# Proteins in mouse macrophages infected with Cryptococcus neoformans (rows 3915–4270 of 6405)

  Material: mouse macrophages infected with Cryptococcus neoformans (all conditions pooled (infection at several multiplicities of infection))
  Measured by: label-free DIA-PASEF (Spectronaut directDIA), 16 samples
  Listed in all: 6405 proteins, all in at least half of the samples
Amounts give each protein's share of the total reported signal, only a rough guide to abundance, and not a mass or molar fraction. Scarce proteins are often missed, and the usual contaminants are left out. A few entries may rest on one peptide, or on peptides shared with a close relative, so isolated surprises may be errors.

| symbol | protein name | organism | abundance (ppm) |
| --- | --- | --- | --- |
| CNE00740 | Translation initiation factor, putative | Cryptococcus neoformans | 16 |
| Lrrc57 | Leucine-rich repeat-containing protein 57 | Mus musculus | 16 |
| Prex1 | Phosphatidylinositol 3,4,5-trisphosphate-dependent Rac exchanger 1 protein | Mus musculus | 16 |
| Setd7 | Histone-lysine N-methyltransferase SETD7 | Mus musculus | 16 |
| MIA40 | Mitochondrial intermembrane space import and assembly protein 40 | Cryptococcus neoformans | 16 |
| Slc12a2 | Solute carrier family 12 member 2 | Mus musculus | 16 |
| Abcb8 | Mitochondrial potassium channel ATP-binding subunit | Mus musculus | 16 |
| Gins1 | DNA replication complex GINS protein PSF1 | Mus musculus | 16 |
| Fah | Fumarylacetoacetase | Mus musculus | 16 |
| Myo1d | Unconventional myosin-Id | Mus musculus | 16 |
| Smg6 | Telomerase-binding protein EST1A | Mus musculus | 16 |
| Diaph2 | Protein diaphanous homolog 2 | Mus musculus | 16 |
| Nfatc2 | Nuclear factor of activated T-cells, cytoplasmic 2 | Mus musculus | 16 |
| Ifrd1 | Interferon-related developmental regulator 1 | Mus musculus | 16 |
| Smc1b | Structural maintenance of chromosomes protein 1B | Mus musculus | 16 |
| CNJ01180 | stearoyl-CoA 9-desaturase | Cryptococcus neoformans | 16 |
| Cks2 | Cyclin-dependent kinases regulatory subunit 2 | Mus musculus | 16 |
| Rimoc1 | RAB7A-interacting MON1-CCZ1 complex subunit 1 | Mus musculus | 16 |
| Arfgap1 | ADP-ribosylation factor GTPase-activating protein 1 | Mus musculus | 16 |
| Thsd7b | Thrombospondin type-1 domain-containing protein 7B | Mus musculus | 16 |
| Coq5 | 2-methoxy-6-polyprenyl-1,4-benzoquinol methylase, mitochondrial | Mus musculus | 16 |
| Selenoi | Ethanolaminephosphotransferase 1 | Mus musculus | 16 |
| Sap30bp | SAP30-binding protein | Mus musculus | 16 |
| Utp23 | rRNA-processing protein UTP23 homolog | Mus musculus | 16 |
| Atp6ap1 | V-type proton ATPase subunit S1 | Mus musculus | 16 |
| Ncaph2 | Condensin-2 complex subunit H2 | Mus musculus | 16 |
| Ints3 | Integrator complex subunit 3 | Mus musculus | 16 |
| Stim1 | Stromal interaction molecule 1 | Mus musculus | 16 |
| Amdhd2 | N-acetylglucosamine-6-phosphate deacetylase | Mus musculus | 16 |
| Klhl9/Klhl13 | Kelch-like protein 9 | Mus musculus | 16 |
| Med10 | Mediator of RNA polymerase II transcription subunit 10 | Mus musculus | 16 |
| Ythdc1 | YTH domain-containing protein 1 | Mus musculus | 16 |
| Septin10 | Septin-10 | Mus musculus | 16 |
| Fig4 | Polyphosphoinositide phosphatase | Mus musculus | 16 |
| Ei24 | Etoposide-induced protein 2.4 | Mus musculus | 16 |
| Lgals8 | Galectin-8 | Mus musculus | 16 |
| Clec10a | C-type lectin domain family 10 member A | Mus musculus | 16 |
| Cnot2 | CCR4-NOT transcription complex subunit 2 | Mus musculus | 16 |
| Lrrc25 | Leucine-rich repeat-containing protein 25 | Mus musculus | 16 |
| CNA02220 | 60s ribosomal protein l30-1 (L32), putative | Cryptococcus neoformans | 16 |
| Qsox2 | Sulfhydryl oxidase 2 | Mus musculus | 16 |
| Rbl1 | Retinoblastoma-like protein 1 | Mus musculus | 16 |
| Nr2c2ap | Nuclear receptor 2C2-associated protein | Mus musculus | 16 |
| Mmp14 | Matrix metalloproteinase-14 | Mus musculus | 16 |
| CNK01950 | Small ribosomal subunit protein uS19m | Cryptococcus neoformans | 15 |
| Tab1 | TGF-beta-activated kinase 1 and MAP3K7-binding protein 1 | Mus musculus | 15 |
| Tfam | Transcription factor A, mitochondrial | Mus musculus | 15 |
| Clip2 | CAP-Gly domain-containing linker protein 2 | Mus musculus | 15 |
| CNL04110 | Adenylyl cyclase-associated protein | Cryptococcus neoformans | 15 |
| Pou2f1 | POU domain, class 2, transcription factor 1 | Mus musculus | 15 |
| Trim47 | E3 ubiquitin-protein ligase TRIM47 | Mus musculus | 15 |
| Ifitm3 | Interferon-induced transmembrane protein 3 | Mus musculus | 15 |
| Rabep2 | Rab GTPase-binding effector protein 2 | Mus musculus | 15 |
| CNC04590 | RRM domain-containing protein | Cryptococcus neoformans | 15 |
| Vma12 | Vacuolar ATPase assembly protein VMA12 | Mus musculus | 15 |
| Bri3bp | BRI3-binding protein | Mus musculus | 15 |
| Ambra1 | Activating molecule in BECN1-regulated autophagy protein 1 | Mus musculus | 15 |
| Wdr83 | WD repeat domain-containing protein 83 | Mus musculus | 15 |
| Magoh | Protein mago nashi homolog | Mus musculus | 15 |
| Sfxn2 | Sideroflexin-2 | Mus musculus | 15 |
| CNE03560 | Dihydrokaempferol 4-reductase, putative | Cryptococcus neoformans | 15 |
| CNC04750 | Adenylosuccinate synthetase | Cryptococcus neoformans | 15 |
| Tefm | Transcription elongation factor, mitochondrial | Mus musculus | 15 |
| Nudt16 | U8 snoRNA-decapping enzyme | Mus musculus | 15 |
| CNJ00430 | Tryptophan--tRNA ligase, cytoplasmic | Cryptococcus neoformans | 15 |
| CNA00580 | Protein translocase SEC61 complex gamma subunit, archaeal and eukaryotic | Cryptococcus neoformans | 15 |
| Acsl1 | Long-chain-fatty-acid--CoA ligase 1 | Mus musculus | 15 |
| Blm | RecQ-like DNA helicase BLM | Mus musculus | 15 |
| Prag1 | Inactive tyrosine-protein kinase PRAG1 | Mus musculus | 15 |
| Ctu1 | Cytoplasmic tRNA 2-thiolation protein 1 | Mus musculus | 15 |
| Parp12 | Protein mono-ADP-ribosyltransferase PARP12 | Mus musculus | 15 |
| Phrf1 | PHD and RING finger domain-containing protein 1 | Mus musculus | 15 |
| Gtf3c1 | General transcription factor 3C polypeptide 1 | Mus musculus | 15 |
| Cc2d1a | Coiled-coil and C2 domain-containing protein 1A | Mus musculus | 15 |
| Erbin | Erbin | Mus musculus | 15 |
| Itpr3 | Inositol 1,4,5-trisphosphate-gated calcium channel ITPR3 | Mus musculus | 15 |
| Mapk9 | Mitogen-activated protein kinase 9 | Mus musculus | 15 |
| Nme7 | Nucleoside diphosphate kinase homolog 7 | Mus musculus | 15 |
| Slc7a6os | Probable RNA polymerase II nuclear localization protein SLC7A6OS | Mus musculus | 15 |
| Nop16 | Nucleolar protein 16 | Mus musculus | 15 |
| Nub1 | NEDD8 ultimate buster 1 | Mus musculus | 15 |
| Mpc2 | Mitochondrial pyruvate carrier 2 | Mus musculus | 15 |
| Wac | WW domain-containing adapter protein with coiled-coil | Mus musculus | 15 |
| Bmp2k | BMP-2-inducible protein kinase | Mus musculus | 15 |
| Ppp1r8 | Nuclear inhibitor of protein phosphatase 1 | Mus musculus | 15 |
| Plekho1 | Pleckstrin homology domain-containing family O member 1 | Mus musculus | 15 |
| Ercc3 | General transcription and DNA repair factor IIH helicase/translocase subunit XPB | Mus musculus | 15 |
| Pus7l | Pseudouridylate synthase PUS7L | Mus musculus | 15 |
| Aar2 | Protein AAR2 homolog | Mus musculus | 15 |
| Hars2 | Histidine--tRNA ligase, mitochondrial | Mus musculus | 15 |
| Apex2 | DNA-(apurinic or apyrimidinic site) endonuclease 2 | Mus musculus | 15 |
| Ncdn | Neurochondrin | Mus musculus | 15 |
| Abcb7 | Iron-sulfur clusters transporter ABCB7, mitochondrial | Mus musculus | 15 |
| Rtf2 | Replication termination factor 2 | Mus musculus | 15 |
| Akt2 | RAC-beta serine/threonine-protein kinase | Mus musculus | 15 |
| Nup43 | Nucleoporin Nup43 | Mus musculus | 15 |
| Aurkaip1 | Small ribosomal subunit protein mS38 | Mus musculus | 15 |
| Sumf1 | Formylglycine-generating enzyme | Mus musculus | 15 |
| Pdlim7 | PDZ and LIM domain protein 7 | Mus musculus | 15 |
| Custos | Protein CUSTOS | Mus musculus | 15 |
| Phf8 | Histone lysine demethylase PHF8 | Mus musculus | 15 |
| Phip | PH-interacting protein | Mus musculus | 15 |
| Rabgef1 | Rab5 GDP/GTP exchange factor | Mus musculus | 15 |
| CNC01700 | fumarate hydratase | Cryptococcus neoformans | 15 |
| Mia3 | Transport and Golgi organization protein 1 homolog | Mus musculus | 15 |
| Ppie | Peptidyl-prolyl cis-trans isomerase E | Mus musculus | 15 |
| Foxred1 | FAD-dependent oxidoreductase domain-containing protein 1 | Mus musculus | 15 |
| Orc3 | Origin recognition complex subunit 3 | Mus musculus | 15 |
| CND05120 | Phospho-2-dehydro-3-deoxyheptonate aldolase | Cryptococcus neoformans | 15 |
| Hus1 | Checkpoint protein HUS1 | Mus musculus | 15 |
| CNC03060 | ATP synthase mitochondrial F1 complex assembly factor 2 | Cryptococcus neoformans | 15 |
| Tnip1 | TNFAIP3-interacting protein 1 | Mus musculus | 15 |
| Mocs2 | Molybdopterin synthase sulfur carrier subunit | Mus musculus | 15 |
| Adar | Double-stranded RNA-specific adenosine deaminase | Mus musculus | 15 |
| Slc4a7 | Sodium bicarbonate cotransporter 3 | Mus musculus | 15 |
| Lipt1 | Lipoyl amidotransferase LIPT1, mitochondrial | Mus musculus | 15 |
| Themis2 | Protein THEMIS2 | Mus musculus | 15 |
| Ccdc167 | Coiled-coil domain-containing protein 167 | Mus musculus | 15 |
| Heatr5b | HEAT repeat-containing protein 5B | Mus musculus | 15 |
| Mknk1 | MAP kinase-interacting serine/threonine-protein kinase 1 | Mus musculus | 15 |
| Chtf18 | Chromosome transmission fidelity protein 18 homolog | Mus musculus | 15 |
| Ttc9c | Tetratricopeptide repeat protein 9C | Mus musculus | 15 |
| Dennd2d | DENN domain-containing protein 2D | Mus musculus | 15 |
| Melk | Maternal embryonic leucine zipper kinase | Mus musculus | 15 |
| Chmp2b | Charged multivesicular body protein 2b | Mus musculus | 15 |
| Surf2 | Surfeit locus protein 2 | Mus musculus | 15 |
| Pofut2 | GDP-fucose protein O-fucosyltransferase 2 | Mus musculus | 15 |
| Sec62 | Translocation protein SEC62 | Mus musculus | 15 |
| Rp2 | Protein XRP2 | Mus musculus | 15 |
| CNH00140 | Rho small monomeric GTPase, putative | Cryptococcus neoformans | 15 |
| Vps13a | Intermembrane lipid transfer protein VPS13A | Mus musculus | 15 |
| CNA07330 | Translation initiation factor RLI1 | Cryptococcus neoformans | 15 |
| Cks1b | Cyclin-dependent kinases regulatory subunit 1 | Mus musculus | 15 |
| Pafah2 | Platelet-activating factor acetylhydrolase 2, cytoplasmic | Mus musculus | 15 |
| Vav3 | Guanine nucleotide exchange factor VAV3 | Mus musculus | 15 |
| CNL04880 | Ornithine aminotransferase | Cryptococcus neoformans | 15 |
| Tamm41 | Phosphatidate cytidylyltransferase, mitochondrial | Mus musculus | 15 |
| Nit1 | Deaminated glutathione amidase | Mus musculus | 15 |
| Def6 | Differentially expressed in FDCP 6 | Mus musculus | 15 |
| Aldh3a2 | Aldehyde dehydrogenase family 3 member A2 | Mus musculus | 15 |
| Kntc1 | Kinetochore-associated protein 1 | Mus musculus | 15 |
| Znf22 | Zinc finger protein 22 | Mus musculus | 15 |
| Chmp2a | Charged multivesicular body protein 2a | Mus musculus | 15 |
| Qtrt2 | Queuine tRNA-ribosyltransferase accessory subunit 2 | Mus musculus | 15 |
| Slain2 | SLAIN motif-containing protein 2 | Mus musculus | 15 |
| Nemp1 | Nuclear envelope integral membrane protein 1 | Mus musculus | 15 |
| Itpk1 | Inositol-tetrakisphosphate 1-kinase | Mus musculus | 15 |
| Sirt2 | NAD-dependent protein deacetylase sirtuin-2 | Mus musculus | 15 |
| Aars2 | Alanine--tRNA ligase, mitochondrial | Mus musculus | 15 |
| Lgals3bp | Galectin-3-binding protein | Mus musculus | 15 |
| Vcpkmt | Protein N-lysine methyltransferase METTL21D | Mus musculus | 15 |
| Ptpn12 | Tyrosine-protein phosphatase non-receptor type 12 | Mus musculus | 15 |
| Adprs | ADP-ribosylhydrolase ARH3 | Mus musculus | 15 |
| Rmnd5a | E3 ubiquitin-protein ligase RMND5A | Mus musculus | 15 |
| Erc1 | ELKS/Rab6-interacting/CAST family member 1 | Mus musculus | 15 |
| Exog | Nuclease EXOG, mitochondrial | Mus musculus | 15 |
| Nedd1 | Protein NEDD1 | Mus musculus | 15 |
| Rcl1 | RNA 3'-terminal phosphate cyclase-like protein | Mus musculus | 15 |
| Mrpl10 | Large ribosomal subunit protein uL10m | Mus musculus | 15 |
| Brcc3 | Lys-63-specific deubiquitinase BRCC36 | Mus musculus | 15 |
| Elp6 | Elongator complex protein 6 | Mus musculus | 15 |
| Aagab | Alpha- and gamma-adaptin-binding protein p34 | Mus musculus | 15 |
| Ireb2 | Iron-responsive element-binding protein 2 | Mus musculus | 15 |
| Atad2 | ATPase family AAA domain-containing protein 2 | Mus musculus | 15 |
| Sars2 | Serine--tRNA ligase, mitochondrial | Mus musculus | 15 |
| Rcsd1 | CapZ-interacting protein | Mus musculus | 15 |
| Rps6ka4 | Ribosomal protein S6 kinase alpha-4 | Mus musculus | 15 |
| Cirbp | Cold-inducible RNA-binding protein | Mus musculus | 15 |
| Orc1 | Origin recognition complex subunit 1 | Mus musculus | 15 |
| CNF00890 | Importin beta-4 subunit, putative | Cryptococcus neoformans | 15 |
| Rnf25 | E3 ubiquitin-protein ligase RNF25 | Mus musculus | 15 |
| Ramac | RNA guanine-N7 methyltransferase activating subunit | Mus musculus | 15 |
| Nav1 | Neuron navigator 1 | Mus musculus | 15 |
| Suds3 | Sin3 histone deacetylase corepressor complex component SDS3 | Mus musculus | 15 |
| CNB04350 | Cytoplasm protein, putative | Cryptococcus neoformans | 15 |
| Tollip | Toll-interacting protein | Mus musculus | 15 |
| Mt1 | Metallothionein-1 | Mus musculus | 15 |
| Cnot4 | CCR4-NOT transcription complex subunit 4 | Mus musculus | 15 |
| Irag2 | Inositol 1,4,5-triphosphate receptor associated 2 | Mus musculus | 14 |
| Rnf114 | E3 ubiquitin-protein ligase RNF114 | Mus musculus | 14 |
| CNG03150 | Zinc finger protein 207, putative | Cryptococcus neoformans | 14 |
| Anks1a | Ankyrin repeat and SAM domain-containing protein 1A | Mus musculus | 14 |
| Hddc2 | 5'-deoxynucleotidase HDDC2 | Mus musculus | 14 |
| CNA00620 | protein disulfide-isomerase | Cryptococcus neoformans | 14 |
| Ndufa5 | NADH dehydrogenase [ubiquinone] 1 alpha subcomplex subunit 5 | Mus musculus | 14 |
| Ubxn6 | UBX domain-containing protein 6 | Mus musculus | 14 |
| Acbd5 | Acyl-CoA-binding domain-containing protein 5 | Mus musculus | 14 |
| Fbxo28 | F-box only protein 28 | Mus musculus | 14 |
| MET3 | Sulfate adenylyltransferase | Cryptococcus neoformans | 14 |
| Wdfy3 | WD repeat and FYVE domain-containing protein 3 | Mus musculus | 14 |
| Dnph1 | 5-hydroxymethyl-dUMP N-hydrolase | Mus musculus | 14 |
| Isg20l2 | Interferon-stimulated 20 kDa exonuclease-like 2 | Mus musculus | 14 |
| Gstm5 | Glutathione S-transferase Mu 5 | Mus musculus | 14 |
| Cbfb | Core-binding factor subunit beta | Mus musculus | 14 |
| Kif23 | Kinesin-like protein KIF23 | Mus musculus | 14 |
| Golga2 | Golgin subfamily A member 2 | Mus musculus | 14 |
| Smarcad1 | SWI/SNF-related matrix-associated actin-dependent regulator of chromatin subfamily A containing DEAD/H box 1 | Mus musculus | 14 |
| Mafg | Transcription factor MafG | Mus musculus | 14 |
| Cyb5r4 | Cytochrome b5 reductase 4 | Mus musculus | 14 |
| Rela | Transcription factor p65 | Mus musculus | 14 |
| Arg2 | Arginase-2, mitochondrial | Mus musculus | 14 |
| Map3k20 | Mitogen-activated protein kinase kinase kinase 20 | Mus musculus | 14 |
| Ctdsp1 | Carboxy-terminal domain RNA polymerase II polypeptide A small phosphatase 1 | Mus musculus | 14 |
| CNC01570 | Expressed protein | Cryptococcus neoformans | 14 |
| CND04770 | Importin subunit alpha | Cryptococcus neoformans | 14 |
| Aftph | Aftiphilin | Mus musculus | 14 |
| Riok2 | Serine/threonine-protein kinase RIO2 | Mus musculus | 14 |
| Casc3 | Protein CASC3 | Mus musculus | 14 |
| Ndufab1 | Acyl carrier protein, mitochondrial | Mus musculus | 14 |
| Pip5k1a | Phosphatidylinositol 4-phosphate 5-kinase type-1 alpha | Mus musculus | 14 |
| Stat5b | Signal transducer and activator of transcription 5B | Mus musculus | 14 |
| Trrap | Transformation/transcription domain-associated protein | Mus musculus | 14 |
| Pdcd4 | Programmed cell death protein 4 | Mus musculus | 14 |
| Nucb2 | Nucleobindin-2 | Mus musculus | 14 |
| Polr3e | DNA-directed RNA polymerase III subunit RPC5 | Mus musculus | 14 |
| Dctn5 | Dynactin subunit 5 | Mus musculus | 14 |
| Scamp2 | Secretory carrier-associated membrane protein 2 | Mus musculus | 14 |
| Rps6ka5 | Ribosomal protein S6 kinase alpha-5 | Mus musculus | 14 |
| Sptlc1 | Serine palmitoyltransferase 1 | Mus musculus | 14 |
| Tmem165 | Putative divalent cation/proton antiporter TMEM165 | Mus musculus | 14 |
| Atg13 | Autophagy-related protein 13 | Mus musculus | 14 |
| Usp16 | Ubiquitin carboxyl-terminal hydrolase 16 | Mus musculus | 14 |
| Usf2 | Upstream stimulatory factor 2 | Mus musculus | 14 |
| Ctnna1 | Catenin alpha-1 | Mus musculus | 14 |
| Ube2r2 | Ubiquitin-conjugating enzyme E2 R2 | Mus musculus | 14 |
| Maged1 | Melanoma-associated antigen D1 | Mus musculus | 14 |
| Smcr8 | Guanine nucleotide exchange protein SMCR8 | Mus musculus | 14 |
| Stambp | STAM-binding protein | Mus musculus | 14 |
| Ankrd46 | Ankyrin repeat domain-containing protein 46 | Mus musculus | 14 |
| Tsen34 | tRNA-splicing endonuclease subunit Sen34 | Mus musculus | 14 |
| CNC06880 | Expressed protein | Cryptococcus neoformans | 14 |
| Casp6 | Caspase-6 | Mus musculus | 14 |
| Polr3d | DNA-directed RNA polymerase III subunit RPC4 | Mus musculus | 14 |
| Gchfr | GTP cyclohydrolase 1 feedback regulatory protein | Mus musculus | 14 |
| Tmem177 | Transmembrane protein 177 | Mus musculus | 14 |
| Tex30 | Testis-expressed protein 30 | Mus musculus | 14 |
| Tdg | G/T mismatch-specific thymine DNA glycosylase | Mus musculus | 14 |
| L2hgdh | L-2-hydroxyglutarate dehydrogenase, mitochondrial | Mus musculus | 14 |
| Sbf1 | Myotubularin-related protein 5 | Mus musculus | 14 |
| CNB02610 | Trehalose-phosphatase, putative | Cryptococcus neoformans | 14 |
| Chek1 | Serine/threonine-protein kinase Chk1 | Mus musculus | 14 |
| Ifi204 | Interferon-activable protein 204 | Mus musculus | 14 |
| Utp3 | Something about silencing protein 10 | Mus musculus | 14 |
| Myadm | Myeloid-associated differentiation marker | Mus musculus | 14 |
| CNG00600 | alcohol dehydrogenase | Cryptococcus neoformans | 14 |
| CNC07090 | NADH dehydrogenase (Ubiquinone) flavoprotein 2 | Cryptococcus neoformans | 14 |
| Trip4 | Activating signal cointegrator 1 | Mus musculus | 14 |
| Smg8 | Nonsense-mediated mRNA decay factor SMG8 | Mus musculus | 14 |
| Calcrl | Calcitonin gene-related peptide type 1 receptor | Mus musculus | 14 |
| CNF03410 | anthranilate synthase | Cryptococcus neoformans | 14 |
| Zyx | Zyxin | Mus musculus | 14 |
| Birc5 | Baculoviral IAP repeat-containing protein 5 | Mus musculus | 14 |
| Glrx5 | Glutaredoxin-related protein 5, mitochondrial | Mus musculus | 14 |
| Znf512 | Zinc finger protein 512 | Mus musculus | 14 |
| Ylpm1 | YLP motif-containing protein 1 | Mus musculus | 14 |
| Pold2 | DNA polymerase delta subunit 2 | Mus musculus | 14 |
| Sumf2 | Inactive C-alpha-formylglycine-generating enzyme 2 | Mus musculus | 14 |
| Ado | 2-aminoethanethiol dioxygenase | Mus musculus | 14 |
| Ndufb9 | NADH dehydrogenase [ubiquinone] 1 beta subcomplex subunit 9 | Mus musculus | 14 |
| Aldh4a1 | Delta-1-pyrroline-5-carboxylate dehydrogenase, mitochondrial | Mus musculus | 14 |
| Ap5s1 | AP-5 complex subunit sigma-1 | Mus musculus | 14 |
| Paxbp1 | PAX3- and PAX7-binding protein 1 | Mus musculus | 14 |
| Pi4k2a | Phosphatidylinositol 4-kinase type 2-alpha | Mus musculus | 14 |
| Mkrn2 | E3 ubiquitin-protein ligase makorin-2 | Mus musculus | 14 |
| Znf346 | Zinc finger protein 346 | Mus musculus | 14 |
| CNF03950 | Inositol oxygenase | Cryptococcus neoformans | 14 |
| Chd8 | Chromodomain-helicase-DNA-binding protein 8 | Mus musculus | 14 |
| Pkig | cAMP-dependent protein kinase inhibitor gamma | Mus musculus | 14 |
| CNG02630 | Rho1 GTPase | Cryptococcus neoformans | 14 |
| Rpp21 | Ribonuclease P protein subunit p21 | Mus musculus | 14 |
| Gdi1 | Rab GDP dissociation inhibitor alpha | Mus musculus | 14 |
| Crtap | Cartilage-associated protein | Mus musculus | 14 |
| Tbl1xr1 | F-box-like/WD repeat-containing protein TBL1XR1 | Mus musculus | 14 |
| Foxp1 | Forkhead box protein P1 | Mus musculus | 14 |
| Kif15 | Kinesin-like protein KIF15 | Mus musculus | 14 |
| Vps50 | Syndetin | Mus musculus | 14 |
| Smim20 | Small integral membrane protein 20 | Mus musculus | 14 |
| Dcp1b | mRNA-decapping enzyme 1B | Mus musculus | 14 |
| Top3a | DNA topoisomerase 3-alpha | Mus musculus | 14 |
| Nudt14 | Uridine diphosphate glucose pyrophosphatase NUDT14 | Mus musculus | 14 |
| Nrbf2 | Nuclear receptor-binding factor 2 | Mus musculus | 14 |
| DPB2 | DNA polymerase epsilon subunit B | Cryptococcus neoformans | 14 |
| Rps6kc1 | Ribosomal protein S6 kinase delta-1 | Mus musculus | 14 |
| Rnf121 | E3 ubiquitin ligase Rnf121 | Mus musculus | 14 |
| Gorasp2 | Golgi reassembly-stacking protein 2 | Mus musculus | 14 |
| D17h6s53e | Uncharacterized protein C6orf47 homolog | Mus musculus | 14 |
| Atl2 | Atlastin-2 | Mus musculus | 14 |
| CNF01260 | Thioredoxin reductase | Cryptococcus neoformans | 14 |
| Usp4 | Ubiquitin carboxyl-terminal hydrolase 4 | Mus musculus | 14 |
| Trim33 | E3 ubiquitin-protein ligase TRIM33 | Mus musculus | 14 |
| CNK03240 | Cytochrome c oxidase subunit V, putative | Cryptococcus neoformans | 14 |
| Gpr107 | Protein GPR107 | Mus musculus | 14 |
| CNK02990 | Protein binding protein, putative | Cryptococcus neoformans | 14 |
| Znf280c | Zinc finger protein 280C | Mus musculus | 14 |
| Cers5 | Ceramide synthase 5 | Mus musculus | 13 |
| CNF02180 | Acetyl-CoA carboxylase, putative | Cryptococcus neoformans | 13 |
| Scyl2 | SCY1-like protein 2 | Mus musculus | 13 |
| Coq6 | Ubiquinone biosynthesis monooxygenase COQ6, mitochondrial | Mus musculus | 13 |
| Dctpp1 | dCTP pyrophosphatase 1 | Mus musculus | 13 |
| CNH03190 | ARF GTPase activator, putative | Cryptococcus neoformans | 13 |
| Dennd4b | DENN domain-containing protein 4B | Mus musculus | 13 |
| Galns | N-acetylgalactosamine-6-sulfatase | Mus musculus | 13 |
| Macrod1 | ADP-ribose glycohydrolase MACROD1 | Mus musculus | 13 |
| Aspscr1 | Tether containing UBX domain for GLUT4 | Mus musculus | 13 |
| Dync2i2 | Cytoplasmic dynein 2 intermediate chain 2 | Mus musculus | 13 |
| CNB01420 | Eukaryotic translation initiation factor 3 subunit D | Cryptococcus neoformans | 13 |
| CNF00630 | quinol--cytochrome-c reductase | Cryptococcus neoformans | 13 |
| CNA00480 | T-complex protein 1 subunit epsilon | Cryptococcus neoformans | 13 |
| Hmgn5 | High mobility group nucleosome-binding domain-containing protein 5 | Mus musculus | 13 |
| Rbfa | Putative ribosome-binding factor A, mitochondrial | Mus musculus | 13 |
| Apaf1 | Apoptotic protease-activating factor 1 | Mus musculus | 13 |
| F13a1 | Coagulation factor XIII A chain | Mus musculus | 13 |
| Nadk2 | NAD kinase 2, mitochondrial | Mus musculus | 13 |
| RKI1 | Ribose-5-phosphate isomerase | Cryptococcus neoformans | 13 |
| Igf2r | Cation-independent mannose-6-phosphate receptor | Mus musculus | 13 |
| Camk2g | Calcium/calmodulin-dependent protein kinase type II subunit gamma | Mus musculus | 13 |
| Erlin1 | Erlin-1 | Mus musculus | 13 |
| Pxn | Paxillin | Mus musculus | 13 |
| Trabd | TraB domain-containing protein | Mus musculus | 13 |
| Rbbp5 | Retinoblastoma-binding protein 5 | Mus musculus | 13 |
| CNN00440 | Purine nucleotide biosynthesis-related protein, putative | Cryptococcus neoformans | 13 |
| Ptk2 | Focal adhesion kinase 1 | Mus musculus | 13 |
| Lrrc20 | Leucine-rich repeat-containing protein 20 | Mus musculus | 13 |
| CNI00230 | Eukaryotic translation initiation factor 2 alpha subunit, putative | Cryptococcus neoformans | 13 |
| Ngrn | Neugrin | Mus musculus | 13 |
| Kifbp | KIF-binding protein | Mus musculus | 13 |
| CNA03990 | Expressed protein | Cryptococcus neoformans | 13 |
| Gipc1 | PDZ domain-containing protein GIPC1 | Mus musculus | 13 |
| Retreg1 | Reticulophagy regulator 1 | Mus musculus | 13 |
| CNB04470 | Expressed protein | Cryptococcus neoformans | 13 |
| CNH02450 | Multifunctional fusion protein | Cryptococcus neoformans | 13 |
| Hjurp | Holliday junction recognition protein | Mus musculus | 13 |
| Arpin | Arpin | Mus musculus | 13 |
| Slc30a1 | Proton-coupled zinc antiporter SLC30A1 | Mus musculus | 13 |
| CNA01310 | Tyrosine--tRNA ligase | Cryptococcus neoformans | 13 |
| Gpalpp1 | GPALPP motifs-containing protein 1 | Mus musculus | 13 |
| Me1 | NADP-dependent malic enzyme | Mus musculus | 13 |
| Htatsf1 | 17S U2 SnRNP complex component HTATSF1 | Mus musculus | 13 |
| Dnajb6/Dnajb7 | DnaJ homolog subfamily B member 6 | Mus musculus | 13 |
| CNL05310 | MICOS complex subunit MIC60 | Cryptococcus neoformans | 13 |
| Fbxl15 | F-box/LRR-repeat protein 15 | Mus musculus | 13 |
| Znf771 | Zinc finger protein 771 | Mus musculus | 13 |
| Chmp5 | Charged multivesicular body protein 5 | Mus musculus | 13 |
| Eif4e2 | Eukaryotic translation initiation factor 4E type 2 | Mus musculus | 13 |
| Stard3 | StAR-related lipid transfer protein 3 | Mus musculus | 13 |
| Itgb5 | Integrin beta-5 | Mus musculus | 13 |
| PRT1 | Eukaryotic translation initiation factor 3 subunit B | Cryptococcus neoformans | 13 |
| Ubl7 | Ubiquitin-like protein 7 | Mus musculus | 13 |
| CNG03480 | Succinate dehydrogenase [ubiquinone] iron-sulfur subunit, mitochondrial | Cryptococcus neoformans | 13 |
| Zc3h13 | Zinc finger CCCH domain-containing protein 13 | Mus musculus | 13 |
| Gga3 | ADP-ribosylation factor-binding protein GGA3 | Mus musculus | 13 |
| Irf3 | Interferon regulatory factor 3 | Mus musculus | 13 |
| DBP5 | ATP-dependent RNA helicase DBP5 | Cryptococcus neoformans | 13 |
| Ipo8 | Importin-8 | Mus musculus | 13 |
| Lpcat1 | Lysophosphatidylcholine acyltransferase 1 | Mus musculus | 13 |
| Dnajc21 | DnaJ homolog subfamily C member 21 | Mus musculus | 13 |